**idhb-1 (Probable isocitrate dehydrogenase [NAD] subunit beta, mitochondrial), Caenorhabditis elegans**

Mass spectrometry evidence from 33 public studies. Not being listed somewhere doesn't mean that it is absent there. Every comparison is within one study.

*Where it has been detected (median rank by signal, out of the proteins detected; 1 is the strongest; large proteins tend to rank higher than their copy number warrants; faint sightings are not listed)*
  dauer larva | rank 130 of 3100 (1 study)
  larva | rank 190 of 3300 (1 study)
  L4 larva | rank 410 of 3800 (2 studies, 410 to 420)
  whole body | rank 530 of 4900 (10 studies, middle half 450 to 640)
  young adult | rank 490 of 3000 (4 studies, 280 to 850)
  whole animal | rank 700 of 4700 (4 studies, 380 to 820)
  intestine | rank 540 of 2100 (1 study)
  whole organism | rank 790 of 4100 (6 studies, 450 to 1100)
  whole worm | rank 560 of 1400 (1 study)
  adult worm | rank 700 of 2100 (1 study)
  gravid adult | rank 950 of 3400 (1 study)
  embryo | rank 1100 of 1900 (1 study)
  gonad | rank 1600 of 2500 (1 study)

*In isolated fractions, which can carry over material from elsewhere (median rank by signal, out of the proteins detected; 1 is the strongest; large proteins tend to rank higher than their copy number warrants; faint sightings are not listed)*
  whole-animal lysate, insoluble fraction | rank 160 of 2700 (1 study)
  whole-animal lysate, soluble fraction | rank 420 of 4000 (1 study)
  whole animal, insoluble fraction | rank 490 of 3900 (1 study)
  L4 larva, mitochondria | rank 930 of 5900 (1 study)

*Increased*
  daf-2(e1370) vs wild type, both at day 15 of adulthood — whole adult C. elegans worms — 1.8-fold (n=4)

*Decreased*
  adult day 10 vs adult day 1 — single whole adult Caenorhabditis elegans worms — 1.6-fold (n=10)
  adult day 10 vs adult day 5 — single whole adult Caenorhabditis elegans worms — 1.6-fold (n=10)
  day 6 vs day 0, wild type — insoluble protein aggregates from Caenorhabditis elegans — 1.8-fold (n=3)
  added Sip1 vs no added chaperone — soluble fraction of lysate from non-synchronized hsp-17 deletion Caenorhabditis elegans heated at 37 °C — 1.8-fold (n=4)
  day 5 vs day 1 of adulthood, wild type — whole adult C. elegans worms — 2-fold (n=4)
  day 15 vs day 1 of adulthood, wild type — whole adult C. elegans worms — 2.5-fold (n=4)
  cisplatin (300 ug/ml, 6 h) vs untreated — 1-day-old adult Caenorhabditis elegans wild-type worms — 1.4-fold (n=4)

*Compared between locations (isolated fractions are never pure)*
  gonad vs intestine, single-worm tissue — Caenorhabditis elegans — 13-fold lower (n=6)
  gonad vs intestine, tissue pooled from five worms — Caenorhabditis elegans — 13-fold lower (n=4)
  gonad vs intestine — Caenorhabditis elegans — 47-fold lower (n=3)